## Proteins in the high-salt/SDS extract of mouse tail tendon (wild-type C57BL/6N) [1-264 of 529]

Tail tendons from 18-week-old female wild-type C57BL/6N mice were first extracted with a mild detergent. The insoluble pellet was then extracted with 3 M salt and with SDS plus sonication, and the two extracts were pooled into this fraction, which captures the less soluble fibrillar matrix.

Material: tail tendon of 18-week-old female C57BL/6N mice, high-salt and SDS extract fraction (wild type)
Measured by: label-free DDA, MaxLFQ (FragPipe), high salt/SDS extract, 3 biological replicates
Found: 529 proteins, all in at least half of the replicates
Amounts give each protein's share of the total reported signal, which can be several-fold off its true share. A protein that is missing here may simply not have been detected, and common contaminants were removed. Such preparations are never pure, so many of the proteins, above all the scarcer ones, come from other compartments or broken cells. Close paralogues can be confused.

Collagen alpha-1(I) chain (Col1a1): 30%; Collagen alpha-2(I) chain (Col1a2): 20%; Collagen alpha-1(II) chain (Col2a1): 4.7%; Cochlin (Coch): 2.9%; Myelin protein P0 (Mpz): 2.8%; Histone H4 (H4c1): 2.5%; Fibromodulin (Fmod): 2.4%; Collagen alpha-1(VI) chain (Col6a1): 2.2%; Decorin (Dcn): 1.7%; Collagen alpha-3(VI) chain (Col6a3): 1.5%; Histone H3.3C (H3-5): 1.5%; Collagen alpha-2(VI) chain (Col6a2): 1.4%; Histone H2A.Z (H2az1): 1.3%; Histone H2B type 1-F/J/L (H2bc7): 1.3%; Myelin basic protein (Mbp): 1.1%; Collagen alpha-1(XII) chain (Col12a1): 0.98%; Tenascin XB (Tnxb): 0.92%; Vimentin (Vim): 0.89%; Fibrillin-1 (Fbn1): 0.69%; Keratocan (Kera): 0.56%; Actin, cytoplasmic 1 (Actb): 0.56%; Prolargin (Prelp): 0.51%; Collagen alpha-1(III) chain (Col3a1): 0.48%.
Caveolin-1 (Cav1): 0.47%; CD9 antigen (Cd9): 0.44%; Thrombospondin-4 (Thbs4): 0.39%; Biglycan (Bgn): 0.39%; Tubulin alpha-1B chain (Tuba1b): 0.38%; Histone H1.2 (H1-2): 0.36%; AHNAK nucleoprotein (Ahnak): 0.36%; Albumin (Alb): 0.35%; Prelamin-A/C (Lmna): 0.3%; Proteoglycan 4 (megakaryocyte stimulating factor, articular superficial zone protein) (Prg4): 0.29%; Myosin-9 (Myh9): 0.28%; Cartilage intermediate layer protein 2 (Cilp2): 0.28%; Histone H1.0 (H1-0): 0.26%; Microfibrillar-associated protein 2 (Mfap2): 0.24%; Tubulin beta-4B chain (Tubb4b): 0.19%; Annexin A2 (Anxa2): 0.19%; Fibronectin 1 (Fn1): 0.17%; Collagen alpha-2(IV) chain (Col4a2): 0.17%; Spectrin beta chain, non-erythrocytic 1 (Sptbn1): 0.16%; Mimecan (Ogn): 0.16%; Complement C1q tumor necrosis factor-related protein 5 (C1qtnf5): 0.15%; Ubiquitin-ribosomal protein eS31 fusion protein (Rps27a): 0.15%; Transforming growth factor-beta-induced protein ig-h3 (Tgfbi): 0.14%.
Myocilin (Myoc): 0.14%; Histone H1.4 (H1-4): 0.13%; Hemoglobin subunit alpha (Hba): 0.13%; Myosin-1 (Myh1): 0.12%; Large ribosomal subunit protein eL32 (Rpl32): 0.12%; Collagen alpha-2(V) chain (Col5a2): 0.12%; Collagen alpha-2(XI) chain (Col11a2): 0.12%; Adiponectin (Adipoq): 0.11%; Spectrin alpha chain, non-erythrocytic 1 (Sptan1): 0.1%; Large ribosomal subunit protein uL30 (Rpl7): 0.095%; Caveolae-associated protein 1 (Cavin1): 0.095%; Collagen alpha-1(XVI) chain (Col16a1): 0.092%; Elongation factor 1-alpha 1 (Eef1a1): 0.088%; Procollagen C-endopeptidase enhancer 1 (Pcolce): 0.088%; Complement C3 (C3): 0.085%; Protein-lysine 6-oxidase (Lox): 0.084%; Pigment epithelium-derived factor (Serpinf1): 0.083%; Periaxin (Prx): 0.083%, found in 2 of 3; Cartilage oligomeric matrix protein (Comp): 0.081%; Capping actin protein, gelsolin like (Capg): 0.078%, found in 2 of 3; Histone H1.5 (H1-5): 0.078%; Unconventional myosin-Id (Myo1d): 0.076%; Tenascin (Tnc): 0.07%.
Integrin alpha-6 (Itga6): 0.069%, found in 2 of 3; Actin, alpha skeletal muscle (Acta1): 0.069%; Glyceraldehyde-3-phosphate dehydrogenase (Gapdh): 0.067%; Elongation factor 2 (Eef2): 0.067%; Plectin (Plec): 0.066%; Tubulin beta-3 chain (Tubb3): 0.063%; ADP/ATP translocase 1 (Slc25a4): 0.063%; ABI family member 3 binding protein (Abi3bp): 0.063%; Lactadherin (Mfge8): 0.062%; Heat shock cognate 71 kDa protein (Hspa8): 0.062%; EH domain-containing protein 2 (Ehd2): 0.062%; Asporin (Aspn): 0.06%; Protein S100-A4 (S100a4): 0.059%; Unconventional myosin-Ic (Myo1c): 0.058%; 14-3-3 protein epsilon (Ywhae): 0.058%; Hemoglobin, beta adult s chain (Hbb-bs): 0.058%; Collagen alpha-1(V) chain (Col5a1): 0.057%; Hemoglobin subunit beta-2 (Hbb-b2): 0.056%, found in 2 of 3; Clathrin heavy chain 1 (Cltc): 0.056%; Collagen alpha-1(XI) chain (Col11a1): 0.055%; Guanine nucleotide-binding protein subunit beta-4 (Gnb4): 0.055%; Guanine nucleotide-binding protein G(s) subunit alpha isoforms short (Gnas): 0.054%; AHNAK nucleoprotein 2 (Ahnak2): 0.053%.
Neurofilament medium polypeptide (Nefm): 0.053%, found in 2 of 3; Transmembrane protein 43 (Tmem43): 0.052%; Cadherin-13 (Cdh13): 0.052%; Large ribosomal subunit protein eL13 (Rpl13): 0.052%; Lumican (Lum): 0.051%; Inter-alpha-trypsin inhibitor heavy chain H3 (Itih3): 0.051%; Sodium/potassium-transporting ATPase subunit alpha-1 (Atp1a1): 0.051%; Aquaporin-1 (Aqp1): 0.051%; Tubulin beta-5 chain (Tubb5): 0.05%; Nucleoside diphosphate kinase (Nme1nme2): 0.05%; NADH-cytochrome b5 reductase 3 (Cyb5r3): 0.049%; Dermatopontin (Dpt): 0.046%; Large ribosomal subunit protein uL18 (Rpl5): 0.045%; Versican core protein (Vcan): 0.044%; Thy-1 membrane glycoprotein (Thy1): 0.044%; Cytoskeleton-associated protein 4 (Ckap4): 0.044%; Gamma-adducin (Add3): 0.043%, found in 2 of 3; Small ribosomal subunit protein eS25 (Rps25): 0.043%; ATP synthase F(1) complex subunit alpha, mitochondrial (Atp5f1a): 0.042%; Cofilin-1 (Cfl1): 0.042%; Ribosome-binding protein 1 (Rrbp1): 0.041%; Tropomyosin 3, related sequence 7 (Tpm3-rs7): 0.041%; Peptidyl-prolyl cis-trans isomerase A (Ppia): 0.04%.
Basement membrane-specific heparan sulfate proteoglycan core protein (Hspg2): 0.04%; Prolow-density lipoprotein receptor-related protein 1 (Lrp1): 0.04%; Microfibrillar-associated protein 5 (Mfap5): 0.04%, found in 2 of 3; Microtubule-associated protein 1B (Map1b): 0.039%, found in 2 of 3; Chondroadherin (Chad): 0.039%; Neurofilament light polypeptide (Nefl): 0.039%, found in 2 of 3; Ras-related protein Rab-1A (Rab1a): 0.038%; Coagulation factor XIII A chain (F13a1): 0.038%; Thioredoxin (Txn): 0.038%; Laminin subunit gamma-1 (Lamc1): 0.037%; Pyruvate kinase PKM (Pkm): 0.036%; Small ribosomal subunit protein eS8 (Rps8): 0.036%; Matrilin-2 (Matn2): 0.035%; Serpin H1 (Serpinh1): 0.035%; Protein disulfide-isomerase (P4hb): 0.035%; Microtubule-associated protein 4 (Map4): 0.035%; Myosin-2 (Myh2): 0.035%, found in 2 of 3; Large ribosomal subunit protein eL14 (Rpl14): 0.034%; Galectin-3 (Lgals3): 0.034%; Endoplasmic reticulum chaperone BiP (Hspa5): 0.034%; Sarcoplasmic/endoplasmic reticulum calcium ATPase 1 (Atp2a1): 0.034%; Reticulon-4 (Rtn4): 0.033%, found in 2 of 3; Large ribosomal subunit protein uL15 (Rpl27a): 0.033%.
Cartilage intermediate layer protein 1 (Cilp): 0.032%; Solute carrier family 25 member 3 (Slc25a3): 0.032%, found in 2 of 3; ADP/ATP translocase 2 (Slc25a5): 0.031%; Glutamate dehydrogenase 1, mitochondrial (Glud1): 0.03%; Myeloid-associated differentiation marker (Myadm): 0.03%; Exportin-2 (Cse1l): 0.03%, found in 2 of 3; Large ribosomal subunit protein eL8 (Rpl7a): 0.03%; Filamin-A (Flna): 0.03%; Small ribosomal subunit protein uS13 (Rps18): 0.029%; Dihydropyrimidinase-related protein 2 (Dpysl2): 0.029%; Cysteine-rich protein 1 (Crip1): 0.029%, found in 2 of 3; Dynamin-1 (Dnm1): 0.028%, found in 2 of 3; Inter-alpha-trypsin inhibitor heavy chain H1 (Itih1): 0.027%; Myosin regulatory light chain 11 (Myl11): 0.027%, found in 2 of 3; Fibrinogen alpha chain (Fga): 0.026%; Laminin subunit beta-2 (Lamb2): 0.026%, found in 2 of 3; Ras-related protein Rap-1b (Rap1b): 0.026%; Reticulon-3 (Rtn3): 0.026%, found in 2 of 3; Ras GTPase-activating-like protein IQGAP1 (Iqgap1): 0.026%; Peptidyl-prolyl cis-trans isomerase FKBP9 (Fkbp9): 0.025%; Heterogeneous nuclear ribonucleoprotein U (Hnrnpu): 0.025%; Alpha-actinin-4 (Actn4): 0.025%; Large ribosomal subunit protein eL27 (Rpl27): 0.025%.
Large ribosomal subunit protein uL23 (Rpl23a): 0.025%; Alpha-1-antitrypsin 1-1 (Serpina1a): 0.025%; Prostacyclin synthase (Ptgis): 0.025%; Latent transforming growth factor beta binding protein 4 (Ltbp4): 0.025%; L-lactate dehydrogenase A chain (Ldha): 0.025%; Ras-related C3 botulinum toxin substrate 1 (Rac1): 0.025%; Endoplasmin (Hsp90b1): 0.024%; Sideroflexin-3 (Sfxn3): 0.024%; Peripherin (Prph): 0.024%, found in 2 of 3; Heterogeneous nuclear ribonucleoprotein A3 (Hnrnpa3): 0.024%; ADP-ribosylation factor 3 (Arf3): 0.024%; Aspartate aminotransferase, mitochondrial (Got2): 0.024%; Peroxiredoxin-4 (Prdx4): 0.024%; Galectin-1 (Lgals1): 0.024%; Angiopoietin-related protein 7 (Angptl7): 0.023%; Alpha-actinin-1 (Actn1): 0.023%; Annexin A5 (Anxa5): 0.023%; Large ribosomal subunit protein uL4 (Rpl4): 0.023%; Gelsolin (Gsn): 0.022%; Small ribosomal subunit protein uS15 (Rps13): 0.022%; Four and a half LIM domains protein 1 (Fhl1): 0.022%, found in 2 of 3; Large ribosomal subunit protein eL6 (Rpl6): 0.021%; Leucine-rich repeat-containing protein 59 (Lrrc59): 0.021%.
SPARC (Sparc): 0.021%, found in 2 of 3; Small ribosomal subunit protein uS3 (Rps3): 0.021%; Fructose-bisphosphate aldolase A (Aldoa): 0.021%, found in 2 of 3; Non-selective voltage-gated ion channel VDAC2 (Vdac2): 0.021%; Bifunctional glutamate/proline--tRNA ligase (Eprs1): 0.021%, found in 2 of 3; Large ribosomal subunit protein eL22 (Rpl22): 0.021%; Voltage-gated monoatomic cation channel TMEM109 (Tmem109): 0.02%; Alpha-actinin-2 (Actn2): 0.02%, found in 2 of 3; Complement C1q tumor necrosis factor-related protein 3 (C1qtnf3): 0.02%; PRA1 family protein 3 (Arl6ip5): 0.02%; Peptidyl-prolyl cis-trans isomerase B (Ppib): 0.02%; Core histone macro-H2A.2 (Macroh2a2): 0.02%; Pregnancy zone protein (Pzp): 0.02%; Aminopeptidase N (Anpep): 0.02%; Cytoplasmic dynein 1 heavy chain 1 (Dync1h1): 0.019%; Ectonucleoside triphosphate diphosphohydrolase 2 (Entpd2): 0.019%; Large ribosomal subunit protein eL33 (Rpl35a): 0.019%; Septin-11 (Septin11): 0.019%; Destrin (Dstn): 0.019%; Serine (or cysteine) peptidase inhibitor, clade A, member 3K (Serpina3k): 0.019%, found in 2 of 3; Guanine nucleotide-binding protein G(i) subunit alpha-2 (Gnai2): 0.019%; Desmoplakin (Dsp): 0.019%; Small ribosomal subunit protein uS8 (Rps15a): 0.018%.
Coronin-1B (Coro1b): 0.018%, found in 2 of 3; Small ribosomal subunit protein uS4 (Rps9): 0.018%; Large ribosomal subunit protein eL15 (Rpl15): 0.018%; Heat shock protein HSP 90-beta (Hsp90ab1): 0.018%; Moesin (Msn): 0.018%; Cysteine and glycine-rich protein 1 (Csrp1): 0.018%, found in 2 of 3; Prolyl 4-hydroxylase subunit alpha-1 (P4ha1): 0.017%; Collagen alpha-1(XXVIII) chain (Col28a1): 0.017%, found in 2 of 3; Large ribosomal subunit protein eL21 (Rpl21): 0.017%, found in 2 of 3; Nidogen-1 (Nid1): 0.017%, found in 2 of 3; Protein disulfide-isomerase A3 (Pdia3): 0.017%; Peroxiredoxin-1 (Prdx1): 0.017%; Trifunctional enzyme subunit alpha, mitochondrial (Hadha): 0.017%; Extracellular matrix protein 2 (Ecm2): 0.017%; Large ribosomal subunit protein eL24 (Rpl24): 0.016%; Inter-alpha-trypsin inhibitor heavy chain H2 (Itih2): 0.016%; Small ribosomal subunit protein eS6 (Rps6): 0.016%; Apolipoprotein A-I (Apoa1): 0.016%; Large ribosomal subunit protein uL2 (Rpl8): 0.016%, found in 2 of 3; Myosin-7 (Myh7): 0.016%, found in 2 of 3; Dolichyl-diphosphooligosaccharide--protein glycosyltransferase subunit STT3A (Stt3a): 0.016%; Erythrocyte membrane protein band 4.1 like 2 (Epb41l2): 0.016%, found in 2 of 3; Annexin A4 (Anxa4): 0.015%.
Dolichyl-diphosphooligosaccharide--protein glycosyltransferase subunit 2 (Rpn2): 0.015%, found in 2 of 3; Heterogeneous nuclear ribonucleoprotein K (Hnrnpk): 0.015%; Fibulin-5 (Fbln5): 0.015%; Dihydropyrimidinase-like 3 (Dpysl3): 0.015%; Aldehyde dehydrogenase, mitochondrial (Aldh2): 0.015%; Caveolin-2 (Cav2): 0.015%, found in 2 of 3; Large ribosomal subunit protein uL6 (Rpl9): 0.014%; Tropomyosin 2, beta (Tpm2): 0.014%, found in 2 of 3; Coatomer subunit alpha (Copa): 0.014%; Collagen alpha-1(XV) chain (Col15a1): 0.014%; Transitional endoplasmic reticulum ATPase (Vcp): 0.014%; Small ribosomal subunit protein eS1 (Rps3a): 0.014%, found in 2 of 3; Ras-related protein Rab-5C (Rab5c): 0.014%; Annexin A1 (Anxa1): 0.014%; Mitogen-activated protein kinase 1 (Mapk1): 0.014%, found in 2 of 3; Large ribosomal subunit protein uL13 (Rpl13a): 0.014%, found in 2 of 3; Septin-7 (Septin7): 0.014%; Myelin P2 protein (Pmp2): 0.014%, found in 2 of 3; ATP synthase F(1) complex catalytic subunit beta, mitochondrial (Atp5f1b): 0.014%; Small ribosomal subunit protein eS4 (Rps4x): 0.014%, found in 2 of 3; Large ribosomal subunit protein eL20 (Rpl18a): 0.014%, found in 2 of 3; Surfeit locus protein 4 (Surf4): 0.013%, found in 2 of 3; Small ribosomal subunit protein eS24 (Rps24): 0.013%.
Talin-1 (Tln1): 0.013%; Ras-related protein Rab-7a (Rab7a): 0.013%; Serpin B6 (Serpinb6): 0.013%; Dolichyl-diphosphooligosaccharide--protein glycosyltransferase subunit 1 (Rpn1): 0.013%; Myosin light polypeptide 6 (Myl6): 0.013%, found in 2 of 3; Small ribosomal subunit protein eS17 (Rps17): 0.013%, found in 2 of 3; Alpha-enolase (Eno1): 0.013%, found in 2 of 3; Large ribosomal subunit protein eL19 (Rpl19): 0.012%, found in 2 of 3; Chromobox protein homolog 3 (Cbx3): 0.012%, found in 2 of 3; Protein transport protein Sec61 subunit beta (Sec61b): 0.012%, found in 2 of 3; Small ribosomal subunit protein RACK1 (Rack1): 0.012%.

The alpha-1 and alpha-2 chains of type I collagen dominate, as expected for tendon, with type VI and XII collagens, fibromodulin and cochlin also prominent. Type II collagen ranks high, which points to cartilage from around the tail vertebrae being included in the dissection. Myelin P0 and myelin basic protein come from tail nerves.